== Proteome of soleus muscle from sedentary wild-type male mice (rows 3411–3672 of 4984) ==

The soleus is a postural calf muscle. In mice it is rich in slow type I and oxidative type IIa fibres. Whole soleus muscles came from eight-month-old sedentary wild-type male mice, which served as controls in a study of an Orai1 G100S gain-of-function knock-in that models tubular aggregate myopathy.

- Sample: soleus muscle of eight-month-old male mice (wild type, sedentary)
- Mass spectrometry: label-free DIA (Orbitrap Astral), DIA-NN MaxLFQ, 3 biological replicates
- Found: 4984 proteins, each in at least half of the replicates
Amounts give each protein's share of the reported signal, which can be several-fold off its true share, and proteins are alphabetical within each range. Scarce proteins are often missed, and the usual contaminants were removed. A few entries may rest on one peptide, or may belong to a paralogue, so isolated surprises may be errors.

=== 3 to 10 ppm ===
Aak1 (AP2-associated protein kinase 1); Abra (Actin-binding Rho-activating protein); Acot7 (Cytosolic acyl coenzyme A thioester hydrolase); Agps (Alkyldihydroxyacetonephosphate synthase, peroxisomal); Agt (Angiotensinogen); Alg11 (GDP-Man:Man(3)GlcNAc(2)-PP-Dol alpha-1,2-mannosyltransferase); Alg2 (Alpha-1,3/1,6-mannosyltransferase ALG2); Anapc1 (Anaphase-promoting complex subunit 1); Angptl2 (Angiopoietin-related protein 2); Ankle2 (Ankyrin repeat and LEM domain-containing protein 2); Ankrd23 (Ankyrin repeat domain-containing protein 23); Ap1s2 (AP-1 complex subunit sigma-2); Ap4m1 (AP-4 complex subunit mu-1); Arg1 (Arginase-1); Arhgap10 (Rho GTPase-activating protein 10); Arhgef2 (Rho guanine nucleotide exchange factor 2); Asap2 (Arf-GAP with SH3 domain, ANK repeat and PH domain-containing protein 2); Atp2b4 (Plasma membrane calcium-transporting ATPase 4); Atp6v1d (V-type proton ATPase subunit D); Atp8a1 (Phospholipid-transporting ATPase IA); Basp1 (Brain acid soluble protein 1); Bcas2 (Pre-mRNA-splicing factor SPF27).
Bcas3 (BCAS3 microtubule associated cell migration factor); Bccip (BRCA2 and CDKN1A-interacting protein); Birc6 (Dual E2 ubiquitin-conjugating enzyme/E3 ubiquitin-protein ligase BIRC6); Brcc3 (Lys-63-specific deubiquitinase BRCC36); Brox (BRO1 domain-containing protein BROX); Bsdc1 (BSD domain-containing protein 1); C8a (Complement component C8 alpha chain); Casp3 (Caspase-3); Ccdc9 (Coiled-coil domain-containing protein 9); Ccdc91 (Coiled-coil domain-containing protein 91); Cd55 (Complement decay-accelerating factor, GPI-anchored); Cdc5l (Cell division cycle 5-like protein); Cept1 (Choline/ethanolaminephosphotransferase 1); Chm (Rab proteins geranylgeranyltransferase component A 1); Chmp6 (Charged multivesicular body protein 6); Clcc1 (Chloride channel CLIC-like protein 1); Clcn1 (Chloride channel protein 1); Clec10a (C-type lectin domain family 10 member A); Clec16a (Protein CLEC16A); Cog5 (Conserved oligomeric Golgi complex subunit 5); Col14a1 (Collagen alpha-1(XIV) chain); Cope (Coatomer subunit epsilon).
Copz2 (Coatomer subunit zeta-2); Cpm (Carboxypeptidase M); Cpn1 (Carboxypeptidase N catalytic chain); Cpn2 (Carboxypeptidase N subunit 2); Cr1l (Complement component receptor 1-like protein); Crym (Ketimine reductase mu-crystallin); Csad (Cysteine sulfinic acid decarboxylase); Csnk1d (Casein kinase I isoform delta); Ctbs (Di-N-acetylchitobiase); Cuedc2 (CUE domain-containing protein 2); Dab2 (Disabled homolog 2); Dab2ip (Disabled homolog 2-interacting protein); Ddi2 (Protein DDI1 homolog 2); Ddx23 (RNA helicase); Dgat1 (Diacylglycerol O-acyltransferase 1); Dgat2 (Diacylglycerol O-acyltransferase 2); Dgkz (Diacylglycerol kinase zeta); Dhx36 (ATP-dependent DNA/RNA helicase DHX36); Dis3 (Exosome complex exonuclease RRP44); Dis3l2 (DIS3-like exonuclease 2); Dnaaf5 (Dynein axonemal assembly factor 5); Dnajb12 (DnaJ homolog subfamily B member 12).
Dnajb6 (DnaJ homolog subfamily B member 6); Dnajc1 (DnaJ homolog subfamily C member 1); Dnajc15 (DnaJ homolog subfamily C member 15); Dnajc28 (DnaJ homolog subfamily C member 28); Dpp8 (Dipeptidyl peptidase 8); Drg1 (Developmentally-regulated GTP-binding protein 1); Dtymk (Thymidylate kinase); Dut (Deoxyuridine 5'-triphosphate nucleotidohydrolase); Dym (Dymeclin); Eif4e2 (Eukaryotic translation initiation factor 4E type 2); Enah (Protein enabled homolog); Epn2 (Epsin-2); Epx (Eosinophil peroxidase); Exoc4 (Exocyst complex component 4); Fam120c (Constitutive coactivator of PPAR-gamma-like protein 2); Fam20b (Glycosaminoglycan xylosylkinase); Focad (Focadhesin); Foxred1 (FAD-dependent oxidoreductase domain-containing protein 1); Fyttd1 (UAP56-interacting factor); Gbp2 (Guanylate-binding protein 2); Gbp3 (Guanylate-binding protein 3); Gdpgp1 (GDP-D-glucose phosphorylase 1).
Gipc1 (PDZ domain-containing protein GIPC1); Git2 (ARF GTPase-activating protein GIT2); Glrx5 (Glutaredoxin-related protein 5, mitochondrial); Glyr1 (Cytokine-like nuclear factor N-PAC); Gnai3 (Guanine nucleotide-binding protein G(i) subunit alpha-3); Gng12 (Guanine nucleotide-binding protein G(I)/G(S)/G(O) subunit gamma-12); Gopc (Golgi-associated PDZ and coiled-coil motif-containing protein); Gpaa1 (GPI-anchor transamidase component GPAA1); Gpat3 (Glycerol-3-phosphate acyltransferase 3); Grk2 (Beta-adrenergic receptor kinase 1); Gsdma (Gasdermin-A); Hdgfl2 (Hepatoma-derived growth factor-related protein 2); Hectd3 (E3 ubiquitin-protein ligase HECTD3); Hexa (Beta-hexosaminidase subunit alpha); Higd1a (HIG1 domain family member 1A, mitochondrial); Hs1bp3 (HCLS1-binding protein 3); Hspa4l (Heat shock 70 kDa protein 4L); Ifi205a (Interferon-activable protein 205-A); Igfbp6 (Insulin-like growth factor-binding protein 6); Ighv6-6 (Immunoglobulin heavy variable 6-6); Iglc1 (Immunoglobulin lambda constant 1); Inf2 (Inverted formin-2).
Inpp5k (Inositol polyphosphate 5-phosphatase K); Insr (Insulin receptor); Irf3 (Interferon regulatory factor 3); Irgq (Immunity-related GTPase family Q protein); Itfg2 (KICSTOR complex protein ITFG2); Jak1 (Tyrosine-protein kinase JAK1); Jam2 (Junctional adhesion molecule B); Kif2a (Kinesin-like protein KIF2A); Klhl22 (Kelch-like protein 22); Kras (GTPase KRas); Lifr (Leukemia inhibitory factor receptor); Lipt1 (Lipoyl amidotransferase LIPT1, mitochondrial); Lmf1 (Lipase maturation factor 1); Lmf2 (Lipase maturation factor 2); Lrg1 (Leucine-rich HEV glycoprotein); Lyn (Tyrosine-protein kinase Lyn); Lyve1 (Lymphatic vessel endothelial hyaluronic acid receptor 1); Mag (Myelin-associated glycoprotein); Man2a2 (Alpha-mannosidase 2x); Map1b (Microtubule-associated protein 1B); Mark2 (Serine/threonine-protein kinase MARK2); Mbl2 (Mannose-binding protein C).
Mef2d (Myocyte-specific enhancer factor 2D); Mocs2 (Molybdopterin synthase catalytic subunit); Mocs3 (Adenylyltransferase and sulfurtransferase MOCS3); Mpv17 (Mitochondrial inner membrane protein Mpv17); Mrc2 (C-type mannose receptor 2); Mreg (Melanoregulin); Mrpl49 (Large ribosomal subunit protein mL49); Mrps33 (Small ribosomal subunit protein mS33); Mtfr1l (Mitochondrial fission regulator 1-like); Mtif3 (Translation initiation factor IF-3, mitochondrial); Mtrex (Exosome RNA helicase MTR4); Mvk (Mevalonate kinase); Mybph (Myosin-binding protein H); Naa30 (N-alpha-acetyltransferase 30); Napepld (N-acyl-phosphatidylethanolamine-hydrolyzing phospholipase D); Nasp (Nuclear autoantigenic sperm protein); Ndrg3 (Protein NDRG3); Necap2 (Adaptin ear-binding coat-associated protein 2); Nfib (Nuclear factor 1 B-type); Nhlrc1 (E3 ubiquitin-protein ligase NHLRC1); Npc1 (NPC intracellular cholesterol transporter 1); Nt5e (5'-nucleotidase).
Ntpcr (Cancer-related nucleoside-triphosphatase homolog); Nudt4 (Diphosphoinositol polyphosphate phosphohydrolase 2); Nup153 (Nuclear pore complex protein Nup153); Nup62 (Nuclear pore glycoprotein p62); Osbpl11 (Oxysterol-binding protein-related protein 11); Osbpl2 (Oxysterol-binding protein-related protein 2); Osgep (tRNA N6-adenosine threonylcarbamoyltransferase); Pacs2/Pacs1 (Phosphofurin acidic cluster sorting protein 2); Pald1 (Paladin); Pcm1 (Pericentriolar material 1 protein); Pcna (Proliferating cell nuclear antigen); Pde4d (3',5'-cyclic-AMP phosphodiesterase 4D); Pgm2l1 (Glucose 1,6-bisphosphate synthase); Pgrmc1 (Membrane-associated progesterone receptor component 1); Phgdh (D-3-phosphoglycerate dehydrogenase); Phlda3 (Pleckstrin homology-like domain family A member 3); Phldb1 (Pleckstrin homology-like domain family B member 1); Pip4p2 (Type 2 phosphatidylinositol 4,5-bisphosphate 4-phosphatase); Pkp1 (Plakophilin-1); Plcb4 (1-phosphatidylinositol 4,5-bisphosphate phosphodiesterase); Plcg1 (1-phosphatidylinositol 4,5-bisphosphate phosphodiesterase gamma-1); Pld3 (5'-3' exonuclease PLD3).
Plpp1 (Phospholipid phosphatase 1); Pofut2 (GDP-fucose protein O-fucosyltransferase 2); Polb (DNA polymerase beta); Pomgnt2 (Protein O-linked-mannose beta-1,4-N-acetylglucosaminyltransferase 2); Ppih (Peptidyl-prolyl cis-trans isomerase H); Ppp2r2d (Serine/threonine-protein phosphatase 2A 55 kDa regulatory subunit B delta isoform); Prmt7 (Protein arginine N-methyltransferase 7); Prpf3 (U4/U6 small nuclear ribonucleoprotein Prp3); Prpf40a (Pre-mRNA-processing factor 40 homolog A); Prpsap2 (Phosphoribosyl pyrophosphate synthase-associated protein 2); Psip1 (PC4 and SFRS1-interacting protein); Psmb8 (Proteasome subunit beta type-8); Ptgis (Prostacyclin synthase); Ptk2 (Focal adhesion kinase 1); Pycr2 (Pyrroline-5-carboxylate reductase 2); Qtrt1 (Queuine tRNA-ribosyltransferase catalytic subunit 1); Rab9a (Ras-related protein Rab-9A); Rbm39 (RNA-binding protein 39); Rcc2 (Protein RCC2); Retreg3 (Reticulophagy regulator 3); Rigi (Antiviral innate immune response receptor RIG-I); Rnmt (mRNA cap guanine-N(7) methyltransferase).
Rp2 (Protein XRP2); Rpl22l1 (Ribosomal protein eL22-like 1); Sart3 (Spliceosome associated factor 3, U4/U6 recycling protein); Sbspon (Somatomedin-B and thrombospondin type-1 domain-containing protein); Scd1 (Acyl-CoA desaturase 1); Scrn1 (Secernin-1); Selenow (Selenoprotein W); Serpina3n (Serine protease inhibitor A3N); Serpinb8 (Serpin B8); Sirt4 (NAD-dependent protein lipoamidase sirtuin-4, mitochondrial); Skic3 (Superkiller complex protein 3); Slain2 (SLAIN motif-containing protein 2); Slc25a10 (Mitochondrial dicarboxylate carrier); Slc25a29 (Mitochondrial basic amino acids transporter); Slc27a4 (Long-chain fatty acid transport protein 4); Slc44a1 (Choline transporter-like protein 1); Smap2 (Stromal membrane-associated protein 2); Smco1 (Single-pass membrane and coiled-coil domain-containing protein 1); Smpd1 (Sphingomyelin phosphodiesterase); Smpd4 (Sphingomyelin phosphodiesterase 4); Smu1 (WD40 repeat-containing protein SMU1); Snap29 (Synaptosomal-associated protein 29).
Snrpb2 (U2 small nuclear ribonucleoprotein B''); Srrm1 (Serine/arginine repetitive matrix protein 1); Ssrp1 (FACT complex subunit SSRP1); Stau1 (Double-stranded RNA-binding protein Staufen homolog 1); Taok1 (Serine/threonine-protein kinase TAO1); Tbc1d1 (TBC1 domain family member 1); Tbc1d10b (TBC1 domain family member 10B); Tbc1d22a (TBC1 domain family member 22A); Tbc1d9b (TBC1 domain family member 9B); Tbcd (Tubulin-specific chaperone D); Tbl2 (Transducin beta-like protein 2); Tex2 (Testis-expressed protein 2); Tgfb1i1 (Transforming growth factor beta-1-induced transcript 1 protein); Thnsl1 (Threonine synthase-like 1); Tmem161a (Transmembrane protein 161A); Tmem242 (Transmembrane protein 242); Tmem245 (Transmembrane protein 245); Top3b (DNA topoisomerase 3-beta-1); Tpmt (Thiopurine S-methyltransferase); Tra2a (Transformer-2 protein homolog alpha); Trappc6b (Trafficking protein particle complex subunit 6B); Trappc8 (Trafficking protein particle complex 8).
Trim55 (Tripartite motif-containing 55); Trim65 (E3 ubiquitin-protein ligase TRIM65); Trip12 (E3 ubiquitin-protein ligase TRIP12); Tsc22d4 (TSC22 domain family protein 4); Ttc1 (Tetratricopeptide repeat protein 1); Txlna (Alpha-taxilin); Uap1 (UDP-N-acetylhexosamine pyrophosphorylase); Ube4a (Ubiquitin conjugation factor E4 A); Ube4b (Ubiquitin conjugation factor E4 B); Uprt (Uracil phosphoribosyltransferase homolog); Vcpip1 (Deubiquitinating protein VCPIP1); Vps35l (VPS35 endosomal protein-sorting factor-like); Vps37c (Vacuolar protein sorting-associated protein 37C); Vps39 (Vam6/Vps39-like protein); Vti1a (Vesicle transport through interaction with t-SNAREs homolog 1A); Wasl (Actin nucleation-promoting factor WASL); Xrcc6 (X-ray repair cross-complementing protein 6); Ybx2 (Y-box-binding protein 2); Ythdf1/Ythdf3/Ythdf2 (YTH domain-containing family protein 1); Znf512 (Zinc finger protein 512).